## Glycine max C6TIR2 – Calmodulin

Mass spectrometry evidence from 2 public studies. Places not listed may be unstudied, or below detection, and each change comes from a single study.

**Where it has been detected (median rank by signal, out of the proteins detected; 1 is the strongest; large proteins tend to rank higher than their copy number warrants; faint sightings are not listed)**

seed; no. 400 of 3500 (1 study)
root; no. 1000 of 5500 (1 study)

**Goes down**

flooding (2 days) vs non-flooded, in wild type [roots including hypocotyl of 4-day-old soybean seedlings, cultivar Enrei]: 2× (n=3)